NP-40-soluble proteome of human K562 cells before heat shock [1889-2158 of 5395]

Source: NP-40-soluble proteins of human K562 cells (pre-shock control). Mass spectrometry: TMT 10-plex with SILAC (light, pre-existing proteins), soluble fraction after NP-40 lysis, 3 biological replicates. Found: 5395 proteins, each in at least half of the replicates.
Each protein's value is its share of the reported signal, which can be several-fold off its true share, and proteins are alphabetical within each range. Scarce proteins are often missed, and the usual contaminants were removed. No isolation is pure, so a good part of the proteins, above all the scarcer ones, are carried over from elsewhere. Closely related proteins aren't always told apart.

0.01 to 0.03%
Protein ABHD14B (ABHD14B) [B4DQI4]; Abl interactor 1 (ABI1) [A0A0A0MRT6]; Golgi resident protein GCP60 (ACBD3) [Q9H3P7]; Acyl-coenzyme A synthetase ACSM3, mitochondrial (ACSM3) [H3BSM0]; Disintegrin and metalloproteinase domain-containing protein 10 (ADAM10) [O14672]; Acireductone dioxygenase (ADI1) [Q9BV57]; Adenylate kinase isoenzyme 1 (AK1) [P00568]; A-kinase anchor protein 8 (AKAP8) [O43823]; A-kinase anchor protein 8-like (AKAP8L) [Q9ULX6]; A-kinase anchor protein 9 (AKAP9) [Q99996]; Aldehyde dehydrogenase 1A1 (ALDH1A1) [P00352]; THO complex subunit 4 (ALYREF) [Q86V81]; Rabankyrin-5 (ANKFY1) [Q9P2R3]; Ankyrin repeat and MYND domain-containing protein 2 (ANKMY2) [Q8IV38]; Annexin A4 (ANXA4) [P09525]; Arf-GAP with Rho-GAP domain, ANK repeat and PH domain-containing protein 1 (ARAP1) [Q96P48]; ADP-ribosylation factor 3 (ARF3) [P61204]; ADP-ribosylation factor 4 (ARF4) [P18085]; Arfaptin-1 (ARFIP1) [P53367]; Activating signal cointegrator 1 complex subunit 3 (ASCC3) [Q8N3C0]; Argininosuccinate lyase (ASL) [P04424]; Ubiquitin-like-conjugating enzyme ATG3 (ATG3) [Q9NT62]; ATP synthase F(1) complex subunit delta, mitochondrial (ATP5F1D) [P30049]; V-type proton ATPase subunit H (ATP6V1H) [Q9UI12]; BAR/IMD domain-containing adapter protein 2-like 1 (BAIAP2L1) [Q9UHR4].
Barrier-to-autointegration factor (BANF1) [O75531]; Calpain small subunit 1 (CAPNS1) [A0A0C4DGQ5]; Caspase-6 (CASP6) [P55212]; Calpastatin (CAST) [E7EQ12]; Chromobox protein homolog 5 (CBX5) [P45973]; Coiled-coil domain-containing protein 50 (CCDC50) [Q8IVM0]; Cell division control protein 45 homolog (CDC45) [O75419]; Cell division cycle-associated protein 2 (CDCA2) [Q69YH5]; Cyclin-dependent kinase 11B (CDK11B) [A0A0D9SEI3]; Cyclin-dependent kinase 12 (CDK12) [J3QSD7]; Chromosome alignment-maintaining phosphoprotein 1 (CHAMP1) [Q96JM3]; Chloride intracellular channel protein 2 (CLIC2) [O15247]; Methylosome subunit pICln (CLNS1A) [E9PMI6]; UMP-CMP kinase (CMPK1) [P30085]; Bifunctional coenzyme A synthase (COASY) [Q13057]; COMM domain-containing protein 3 (COMMD3) [Q9UBI1]; COP9 signalosome complex subunit 3 (COPS3) [Q9UNS2]; Crooked neck-like protein 1 (CRNKL1) [Q5JY65]; Casein kinase I isoform alpha (CSNK1A1) [P48729]; Cullin-4A (CUL4A) [Q13619]; CWF19-like protein 1 (CWF19L1) [Q69YN2]; Cytochrome c1, heme protein, mitochondrial (CYC1) [P08574]; CXXC motif containing zinc binding protein (CZIB) [Q9NWV4]; Small ribosomal subunit protein mS29 (DAP3) [P51398]; Probable ATP-dependent RNA helicase DDX41 (DDX41) [J3KNN5].
Probable ATP-dependent RNA helicase DDX56 (DDX56) [Q9NY93]; DnaJ homolog subfamily B member 6 (DNAJB6) [O75190]; Aspartyl aminopeptidase (DNPEP) [E7ETB3]; Destrin (DSTN) [P60981]; Dynein light chain 1, cytoplasmic (DYNLL1) [F8VRV5]; EH domain-containing protein 4 (EHD4) [A0A087WUA5]; Eukaryotic translation initiation factor 4E (EIF4E) [D6RBW1]; Epoxide hydrolase 1 (EPHX1) [P07099]; General transcription and DNA repair factor IIH helicase/translocase subunit XPB (ERCC3) [P19447]; DNA excision repair protein ERCC-6-like (ERCC6L) [B5MDQ0]; RNA-binding protein EWS (EWSR1) [A0A0D9SFL3]; Exocyst complex component 3 (EXOC3) [O60645]; Exocyst complex component 7 (EXOC7) [Q9UPT5]; Exosome complex component RRP42 (EXOSC7) [Q15024]; Junctional adhesion molecule A (F11R) [Q9Y624]; Oxaloacetate tautomerase FAHD2A, mitochondrial (FAHD2A) [Q96GK7]; F-box only protein 7 (FBXO7) [Q9Y3I1]; Ferritin light chain (FTL) [P02792]; RNA-binding protein FXR2 (FXR2) [P51116]; N-acetylgalactosaminyltransferase 7 (GALNT7) [Q86SF2]; Glutamate--cysteine ligase regulatory subunit (GCLM) [P48507]; Geranylgeranyl pyrophosphate synthase (GGPS1) [O95749]; Golgi apparatus protein 1 (GLG1) [Q92896]; Glutamate dehydrogenase 1, mitochondrial (GLUD1) [P00367]; GDP-mannose 4,6 dehydratase (GMDS) [O60547].
Bifunctional UDP-N-acetylglucosamine 2-epimerase/N-acetylmannosamine kinase (GNE) [Q9Y223]; Dihydroxyacetone phosphate acyltransferase (GNPAT) [O15228]; Gephyrin (GPHN) [Q9NQX3]; GRIP1-associated protein 1 (GRIPAP1) [A0A087WT45]; Glutamate-rich WD repeat-containing protein 1 (GRWD1) [Q9BQ67]; Genetic suppressor element 1 (GSE1) [Q14687]; GTP-binding protein 1 (GTPBP1) [O00178]; Family with sequence similarity 112, member B, isoform CRA_b (GTSF1) [G3V1V4]; Histone H1.4 (H1-4) [P10412]; Heme-binding protein 2 (HEBP2) [Q9Y5Z4]; Huntingtin-interacting protein 1-related protein (HIP1R) [O75146]; HIRA-interacting protein 3 (HIRIP3) [Q9BW71]; Hydroxymethylglutaryl-CoA lyase, mitochondrial (HMGCL) [P35914]; Non-histone chromosomal protein HMG-17 (HMGN2) [P05204]; NF-kappa-B essential modulator (IKBKG) [A0A087X1B1]; Integrin-linked protein kinase (ILK) [A0A0A0MTH3]; Integrator complex subunit 1 (INTS1) [Q8N201]; Integrator complex subunit 7 (INTS7) [Q9NVH2]; Interferon regulatory factor 2-binding protein 1 (IRF2BP1) [Q8IU81]; Immunity-related GTPase family Q protein (IRGQ) [Q8WZA9]; Kinesin-like protein KIF21A (KIF21A) [Q7Z4S6]; Kinesin heavy chain isoform 5A (KIF5A) [Q12840]; DNA/RNA-binding protein KIN17 (KIN) [O60870]; Small kinetochore-associated protein (KNSTRN) [Q9Y448]; Leucine--tRNA ligase, mitochondrial (LARS2) [Q15031].
LIM and senescent cell antigen-like-containing domain protein 1 (LIMS1) [P48059]; Endoplasmic reticulum junction formation protein lunapark (LNPK) [Q9C0E8]; Leucine-rich repeat-containing protein 57 (LRRC57) [Q8N9N7]; Leucine-rich repeat flightless-interacting protein 2 (LRRFIP2) [Q9Y608]; Protein LSM14 homolog A (LSM14A) [Q8ND56]; U6 snRNA-associated Sm-like protein LSm7 (LSM7) [Q9UK45]; Putative RNA-binding protein Luc7-like 1 (LUC7L) [Q9NQ29]; Acyl-coenzyme A thioesterase MBLAC2 (MBLAC2) [Q68D91]; Muscleblind-like protein 1 (MBNL1) [A0A0A0MQX8]; Membrane-bound acylglycerophosphatidylinositol O-acyltransferase MBOAT7 (MBOAT7) [Q96N66]; Mediator of RNA polymerase II transcription subunit 23 (MED23) [Q5JWT2]; Mitofusin-2 (MFN2) [O95140]; Mitochondrial genome maintenance exonuclease 1 (MGME1) [Q9BQP7]; Probable E3 ubiquitin-protein ligase makorin-2 (MKRN2) [C9J494]; Protein MON2 homolog (MON2) [F8VZV1]; 3-mercaptopyruvate sulfurtransferase (MPST) [P25325]; Large ribosomal subunit protein uL1m (MRPL1) [Q9BYD6]; Large ribosomal subunit protein bL20m (MRPL20) [Q9BYC9]; Large ribosomal subunit protein mL44 (MRPL44) [Q9H9J2]; Small ribosomal subunit protein mS34 (MRPS34) [P82930]; mRNA turnover protein 4 homolog (MRTO4) [Q9UKD2]; Methionine synthase (MTR) [Q99707]; Methionine synthase reductase (MTRR) [Q9UBK8]; Metaxin-1 (MTX1) [Q13505]; Unconventional myosin-Ic (MYO1C) [F5H6E2].
Unconventional myosin-Id (MYO1D) [O94832]; Unconventional myosin-VI (MYO6) [A0A0A0MRM8]; Neurobeachin-like protein 2 (NBEAL2) [Q6ZNJ1]; Nibrin (NBN) [O60934]; Condensin-2 complex subunit G2 (NCAPG2) [H0Y6U5]; Nuclear cap-binding protein subunit 3 (NCBP3) [Q53F19]; NADH dehydrogenase [ubiquinone] iron-sulfur protein 2, mitochondrial (NDUFS2) [O75306]; Adaptin ear-binding coat-associated protein 2 (NECAP2) [Q9NVZ3]; Negative elongation factor C/D (NELFCD) [H0UI80]; Nestin (NES) [P48681]; NIF3-like protein 1 (NIF3L1) [Q9GZT8]; Nucleolar protein 11 (NOL11) [Q9H8H0]; Nucleoplasmin-3 (NPM3) [O75607]; 5-cytosine rRNA methyltransferase NSUN4 (NSUN4) [Q96CB9]; 5'(3')-deoxyribonucleotidase, cytosolic type (NT5C) [Q8TCD5]; N-terminal Xaa-Pro-Lys N-methyltransferase 1 (NTMT1) [Q9BV86]; OCIA domain-containing protein 1 (OCIAD1) [Q9NX40]; Oxysterol-binding protein-related protein 9 (OSBPL9) [Q96SU4]; Mitochondrial inner membrane protein OXA1L (OXA1L) [J3KNA0]; Oxidoreductase NAD-binding domain-containing protein 1 (OXNAD1) [C9JLB7]; Proteasomal ATPase-associated factor 1 (PAAF1) [F5H0C4]; Platelet-activating factor acetylhydrolase IB subunit alpha2 (PAFAH1B2) [P68402]; Serine/threonine-protein kinase PAK 4 (PAK4) [O96013]; PEST proteolytic signal-containing nuclear protein (PCNP) [Q8WW12]; Programmed cell death protein 2 (PDCD2) [F5H4V9].
Phosducin-like protein 3 (PDCL3) [Q9H2J4]; 2',5'-phosphodiesterase 12 (PDE12) [F6T1Q0]; Pyruvate dehydrogenase phosphatase regulatory subunit, mitochondrial (PDPR) [Q8NCN5]; Chronophin (PDXP) [Q96GD0]; Proline-, glutamic acid- and leucine-rich protein 1 (PELP1) [Q8IZL8]; Xaa-Pro dipeptidase (PEPD) [P12955]; Prefoldin subunit 1 (PFDN1) [E5RGS4]; PHD finger-like domain-containing protein 5A (PHF5A) [Q7RTV0]; Phosphorylase b kinase regulatory subunit alpha, skeletal muscle isoform (PHKA1) [A6NIT2]; Phosphorylase b kinase regulatory subunit beta (PHKB) [Q93100]; Phosphoinositide 3-kinase regulatory subunit 4 (PIK3R4) [Q99570]; 5'-3' exonuclease PLD3 (PLD3) [Q8IV08]; Pleckstrin homology domain-containing family A member 5 (PLEKHA5) [Q9HAU0]; Perilipin-2 (PLIN2) [Q99541]; Plastin-1 (PLS1) [Q14651]; DNA polymerase beta (POLB) [E5RIJ0]; DNA polymerase delta subunit 3 (POLD3) [Q15054]; Polymerase delta-interacting protein 3 (POLDIP3) [Q9BY77]; DNA-directed RNA polymerase I subunit RPA49 (POLR1E) [Q9GZS1]; Liprin-alpha-1 (PPFIA1) [Q13136]; Serine/threonine-protein phosphatase PP1-beta catalytic subunit (PPP1CB) [P62140]; Serine/threonine-protein phosphatase 2A 56 kDa regulatory subunit gamma isoform (PPP2R5C) [Q13362]; Serine/threonine-protein phosphatase 4 regulatory subunit 1 (PPP4R1) [Q8TF05]; Serine/threonine-protein phosphatase 6 regulatory subunit 1 (PPP6R1) [Q9UPN7]; Protein kinase C alpha type (PRKCA) [P17252].
Protein arginine N-methyltransferase 7 (PRMT7) [Q9NVM4]; Ribose-phosphate pyrophosphokinase 1 (PRPS1) [P60891]; Phosphoribosyl pyrophosphate synthase-associated protein 2 (PRPSAP2) [O60256]; Proteasome subunit beta type-4 (PSMB4) [P28070]; Proteasome inhibitor PI31 subunit (PSMF1) [Q5QPM7]; Proline-serine-threonine phosphatase-interacting protein 2 (PSTPIP2) [Q9H939]; Polypyrimidine tract-binding protein 3 (PTBP3) [O95758]; Protein-tyrosine kinase 2-beta (PTK2B) [Q14289]; Glycogen phosphorylase, brain form (PYGB) [P11216]; Glycogen phosphorylase, liver form (PYGL) [P06737]; KH domain-containing RNA-binding protein QKI (QKI) [Q96PU8]; Ras-related protein Rab-18 (RAB18) [Q9NP72]; Ras-related protein Rab-8A (RAB8A) [P61006]; E3 ubiquitin-protein ligase RAD18 (RAD18) [Q9NS91]; Double-strand-break repair protein rad21 homolog (RAD21) [O60216]; Retinoblastoma-associated protein (RB1) [P06400]; RNA-binding protein 8A (RBM8A) [Q9Y5S9]; Receptor expression-enhancing protein 5 (REEP5) [Q00765]; Oligoribonuclease, mitochondrial (REXO2) [F5GYG5]; Replication factor C subunit 3 (RFC3) [P40938]; Rho-related GTP-binding protein RhoC (RHOC) [P08134]; Ribonuclease H2 subunit A (RNASEH2A) [O75792]; Ribosomal protein L15 (RPL15) [E7EQV9]; 60S ribosomal protein L35a (RPL35A) [C9K025]; Regulation of nuclear pre-mRNA domain-containing protein 1B (RPRD1B) [Q9NQG5].
Small ribosomal subunit protein eS25 (RPS25) [P62851]; Ras suppressor protein 1 (RSU1) [Q15404]; Reticulon-3 (RTN3) [O95197]; Reticulon-4 (RTN4) [Q9NQC3]; SR-related and CTD-associated factor 4 (SCAF4) [O95104]; Protein SCAF8 (SCAF8) [A0A0A0MT33]; Secretory carrier-associated membrane protein 3 (SCAMP3) [O14828]; Septin-8 (SEPT8) [A6NFQ9]; Adapter SH3BGRL (SH3BGRL) [O75368]; Reduced folate transporter (SLC19A1) [P41440]; Mitochondrial thiamine pyrophosphate carrier (SLC25A19) [Q9HC21]; Mitochondrial carnitine/acylcarnitine carrier protein (SLC25A20) [C9JPE1]; Solute carrier family 43 member 3 (SLC43A3) [E9PS74]; Survival of motor neuron-related-splicing factor 30 (SMNDC1) [O75940]; Sorting nexin-12 (SNX12) [A0A087X0R6]; Sortilin (SORT1) [Q99523]; Kinetochore protein Spc25 (SPC25) [Q9HBM1]; Signal peptidase complex subunit 3 (SPCS3) [P61009]; Signal recognition particle 14 kDa protein (SRP14) [H0YLA2]; SRSF protein kinase 2 (SRPK2) [P78362]; Translocon-associated protein subunit gamma (SSR3) [C9JA28]; FACT complex subunit SSRP1 (SSRP1) [Q08945]; Signal transducer and activator of transcription 5B (STAT5B) [P51692]; Serine/threonine-protein kinase 26 (STK26) [B4E0Y9]; Stomatin-like protein 2, mitochondrial (STOML2) [Q9UJZ1].
Striatin (STRN) [O43815]; Dolichyl-diphosphooligosaccharide--protein glycosyltransferase subunit STT3B (STT3B) [Q8TCJ2]; Syntaxin-3 (STX3) [A0A0J9YW33]; Syntaxin-binding protein 1 (STXBP1) [P61764]; SURP and G-patch domain-containing protein 2 (SUGP2) [M0R2Z9]; Deoxyribonuclease TATDN1 (TATDN1) [Q6P1N9]; TRPM8 channel-associated factor 1 (TCAF1) [Q9Y4C2]; Thrombospondin-1 (THBS1) [P07996]; Mitochondrial import inner membrane translocase subunit Tim23 (TIMM23) [O14925]; DNA topoisomerase 2-beta (TOP2B) [Q02880]; DNA topoisomerase 3-beta-1 (TOP3B) [O95985]; TOX high mobility group box family member 4 (TOX4) [O94842]; TRAF-type zinc finger domain-containing protein 1 (TRAFD1) [O14545]; Thyroid receptor-interacting protein 11 (TRIP11) [Q15643]; Tumor susceptibility gene 101 protein (TSG101) [Q99816]; Thiosulfate sulfurtransferase (TST) [Q16762]; Tubulin alpha-4A chain (TUBA4A) [P68366]; Gamma-tubulin complex component 2 (TUBGCP2) [Q9BSJ2]; Twinfilin-2 (TWF2) [D6RG15]; Thioredoxin-like protein 1 (TXNL1) [O43396]; Ubiquitin-conjugating enzyme E2 D3 (UBE2D3) [D6RA11]; Ubiquitin-conjugating enzyme E2 variant 2 (UBE2V2) [Q15819]; E3 ubiquitin-protein ligase UBR2 (UBR2) [Q8IWV8]; Putative E3 ubiquitin-protein ligase UBR7 (UBR7) [Q8N806]; UBX domain-containing protein 4 (UBXN4) [Q92575].
Cytochrome b-c1 complex subunit 7 (UQCRB) [P14927]; U3 small nucleolar RNA-associated protein 6 homolog (UTP6) [Q9NYH9]; Vacuolar protein sorting 11 (Yeast), isoform CRA_a (VPS11) [A0A087WXL6]; Intermembrane lipid transfer protein VPS13C (VPS13C) [Q709C8]; Vacuolar protein sorting-associated protein 33B (VPS33B) [F5H008]; Vacuolar protein sorting-associated protein 45 (VPS45) [Q9NRW7]; Vacuolar protein sorting-associated protein 53 homolog (VPS53) [Q5VIR6]; WD repeat-containing protein 11 (WDR11) [Q9BZH6]; tRNA (guanine-N(7)-)-methyltransferase non-catalytic subunit WDR4 (WDR4) [P57081]; WD repeat-containing protein 74 (WDR74) [Q6RFH5]; Bifunctional 3'-5' exonuclease/ATP-dependent helicase WRN (WRN) [Q14191]; DNA repair protein XRCC1 (XRCC1) [F5H8D7]; 5'-3' exoribonuclease 1 (XRN1) [Q8IZH2]; Tyrosine-protein kinase (YES1) [J3QRU1]; Threonylcarbamoyl-AMP synthase (YRDC) [Q86U90]; Zinc finger CCCH domain-containing protein 4 (ZC3H4) [Q9UPT8]; Zinc finger CCHC domain-containing protein 8 (ZCCHC8) [Q6NZY4]; Zinc finger MIZ domain-containing protein 1 (ZMIZ1) [Q9ULJ6]; DBIRD complex subunit ZNF326 (ZNF326) [Q5BKZ1]; Zyxin (ZYX) [Q15942].